Mus musculus Dehydrogenase/reductase SDR family member 7C (Dhrs7c)

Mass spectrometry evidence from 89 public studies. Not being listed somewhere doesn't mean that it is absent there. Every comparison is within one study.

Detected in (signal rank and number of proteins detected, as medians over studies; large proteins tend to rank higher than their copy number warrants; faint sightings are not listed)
  triceps brachii muscle: no. 270 of 2000 (1 study)
  extensor digitorum longus muscle: no. 390 of 3400 (2 studies, 300 to 480)
  muscle: no. 420 of 3500 (3 studies, 140 to 480)
  gastrocnemius muscle: no. 380 of 2700 (7 studies, 280 to 560)
  quadriceps muscle: no. 420 of 3100 (3 studies, 350 to 950)
  skeletal muscle: no. 440 of 3200 (16 studies, middle half 320 to 860)
  tibialis anterior muscle: no. 440 of 1900 (4 studies, 330 to 560)
  rectus femoris muscle: no. 620 of 2700 (1 study)
  heart left ventricle: no. 920 of 4600 (4 studies, 490 to 1500)
  skeletal muscle fibers: no. 520 of 1500 (3 studies, 340 to 580)
  soleus muscle: no. 920 of 4500 (6 studies, 670 to 1300)
  right atrium: no. 1000 of 5500 (2 studies, 840 to 1200)
  muscle-tendon junction: no. 840 of 3400 (1 study)
  left atrium: no. 1100 of 5300 (2 studies, 800 to 1300)
  cardiomyocytes: no. 640 of 1800 (3 studies, 630 to 780)
  flexor digitorum brevis muscle: no. 650 of 1700 (1 study)
  diaphragm: no. 1300 of 6100 (1 study)
  left ventricle: no. 1200 of 4800 (5 studies, 660 to 1600)
  right ventricle: no. 1300 of 4900 (3 studies, 1300 to 1500)
  heart: no. 1200 of 3900 (29 studies, middle half 1100 to 1600)
  heart infarct border zone: no. 1200 of 2900 (1 study)
  tendon: no. 1600 of 3600 (1 study)
  C2C12 myotubes: no. 2600 of 5300 (2 studies, 1500 to 3600)
  thoracic aorta: no. 5400 of 7900 (1 study)

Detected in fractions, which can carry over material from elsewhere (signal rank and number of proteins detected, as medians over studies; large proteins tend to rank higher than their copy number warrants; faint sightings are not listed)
  skeletal muscle, integral membranes: no. 140 of 1100 (1 study)
  skeletal muscle, insoluble fraction: no. 180 of 1800 (1 study)
  skeletal muscle, soluble fraction: no. 280 of 3100 (1 study)
  gastrocnemius muscle, soluble fraction: no. 440 of 4300 (1 study)
  heart, membranes: no. 570 of 4900 (1 study)
  skeletal muscle, myofibrillar fraction: no. 280 of 1100 (1 study)

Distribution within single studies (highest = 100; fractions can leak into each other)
  muscle-tendon junction 100, skeletal muscle 94, tendon 38
  skeletal muscle 100, heart 43

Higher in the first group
  Alpk3 W1538X mutant (control AAV9) vs wild type, in hearts of adult C57BL/6J mice: 1.6x (n=5)
  Rbm20 R636Q knock-in vs wild type, in NP-40 soluble fraction of left ventricles of 14-17 week old mice: 1.3x (n=6)
  cligosiban vs vehicle gel, both with imiquimod, in back skin of adult mice: 1.5x (n=6)

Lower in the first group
  T-cadherin siRNA vs control siRNA, in C2C12 mouse myotubes: 2.2x (n=4)
  sorafenib vs DMSO, in C2C12 mouse myotubes: 2.1x (n=3)
  COX10 knockout vs wild type, in gastrocnemius muscle of adult male mice: 2.5x (n=3)
  Bud23 knockout (Mck-Cre) vs Cre-negative littermate control, in hearts of 26-day-old Bud23 fl/fl mice: 2.2x (n=3)
  heterozygous Chchd10 mutant knock-in vs wild type, in heart tissue of mice: 1.7x (n=4)
  Barth syndrome model vs wild type, both given solvent, in heart tissue of mice: 13x (n=3)
  polypharmacy vs control, young females, in left ventricle of young adult female C57BL/6JArc mice: 1.8x (n=5)
  polypharmacy vs control, old males, in left ventricle of old male C57BL/6JArc mice: 1.8x (n=7)
  Pkp2 conditional knockout vs control, in right ventricle of mice: 1.5x (n=5)
  imiquimod with vehicle gel vs vehicle gel only, in back skin of adult mice: 1.7x (n=6)

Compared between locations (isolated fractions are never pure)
  type IIb vs type I fibers, in myosin-heavy-chain-immunolabeled, laser-microdissected skeletal muscle fibers from soleus and tibialis anterior of wild-type mice: 3.3x higher (n=15)
  type IIx vs type I fibers, in myosin-heavy-chain-immunolabeled, laser-microdissected skeletal muscle fibers from soleus and tibialis anterior of wild-type mice: 2.4x higher (n=13)
  tendon vs central muscle, in soleus muscle of mice, dissected into parts: 2.5x lower (n=4)
  tendon vs muscle-tendon junction, in soleus muscle of mice, dissected into parts: 2.7x lower (n=4)